== Uncharacterized protein YibL (yibL), Escherichia coli [P0ADK8] ==

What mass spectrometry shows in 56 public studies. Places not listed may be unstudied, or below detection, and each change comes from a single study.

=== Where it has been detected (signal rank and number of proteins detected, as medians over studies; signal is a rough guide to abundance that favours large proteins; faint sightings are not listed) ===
cultured cells (Escherichia coli with Escherichia virus T7) | rank 870 of 2700 (1 study)
cultured cells (Escherichia coli with Escherichia phage hildybeyeler) | rank 830 of 2400 (1 study)
cultured cells (Escherichia coli with Eggerthella lenta) | rank 680 of 1300 (1 study)
cultured cells | rank 870 of 1900 (46 studies, middle half 690 to 1000)
biofilm | rank 1100 of 2100 (2 studies, 1000 to 1300)

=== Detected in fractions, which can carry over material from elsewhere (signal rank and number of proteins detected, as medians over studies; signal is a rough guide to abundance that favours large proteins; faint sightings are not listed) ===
cultured cells, 40S particles | rank 210 of 1000 (1 study)
cultured cells, soluble fraction | rank 340 of 2100 (1 study)
cultured cells, insoluble fraction | rank 380 of 2200 (1 study)
cultured cells, soluble high molecular weight fraction | rank 530 of 1800 (1 study)

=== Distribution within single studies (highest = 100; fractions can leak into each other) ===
fractions of cultured cells: membrane vesicles, gradient fraction 2 100, membrane vesicles, gradient fraction 11 37, membrane vesicles, gradient fraction 10 34, membrane vesicles 33, down to membrane vesicles, gradient fraction 4 14

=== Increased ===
Escherichia coli K-12 cells growing in LB; 90 min outgrowth vs stationary phase (0 min): 4.1-fold (n=2)
40S particles from sucrose gradients of Escherichia coli K-12 cells vs 50S ribosomal particles from sucrose gradients of Escherichia coli K-12 cells; 40S particles vs 50S particles, both in rneΔMTS strain: 7.9-fold (n=4)
Escherichia coli ATCC 25922 cells grown in LB to early stationary phase; corramycin (0.125x MIC) vs DMSO: 1.9-fold (n=4)
human SNU-C5 colorectal cancer cells; EPEC-1 infection (2 h) vs uninfected: 16-fold (n=2)
human SNU-C5 colorectal cancer cells; EPEC-2 infection (2 h) vs uninfected: 12-fold (n=2)
human SNU-C5 colorectal cancer cells; EPEC-1 TirAA infection (2 h) vs uninfected: 19-fold (n=2)

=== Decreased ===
uropathogenic Escherichia coli CFT073 cells grown in MOPS glucose minimal medium; fur ryhB double deletion vs wild type, anaerobic growth: 1.6-fold (n=3)
Escherichia coli K-12 MG1655 cells grown in MOPS glucose minimal medium; aerobic vs anaerobic growth, wild type: 2.2-fold (n=3)
extraintestinal pathogenic Escherichia coli strain UTI89 grown in LB to mid-log phase; miaA deletion vs wild type: quantified only in wild type (n=3)
Escherichia coli K-12 DH5α cells grown in M9LB medium; early stationary phase vs exponential phase: 1.4-fold (n=3)
OOPS interphase (protein-RNA adducts) from UV-cross-linked Escherichia coli K-12 DH5α cells grown in M9LB medium; exponential phase vs lag phase: 1.7-fold (n=3)
OOPS interphase (protein-RNA adducts) from UV-cross-linked Escherichia coli K-12 DH5α cells grown in M9LB medium; early stationary phase vs exponential phase: 1.4-fold (n=3)
OOPS interphase (protein-RNA adducts) from UV-cross-linked Escherichia coli cells; RNase digestion vs no RNase: 2-fold (n=4)
Escherichia coli BLR(DE3) cells grown in Luria Bertani broth; stationary phase (22 h) vs exponential phase (3 h): 20-fold (n=5)
soluble fraction of E. coli delta metC cells grown in minimal medium to stationary phase; Resc4 expression vs natural metC expression: 1.6-fold (n=3)

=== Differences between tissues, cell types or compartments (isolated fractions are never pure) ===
Escherichia coli cultured cells; outer membrane vesicles vs parent whole bacteria: 3.8-fold higher (n=3)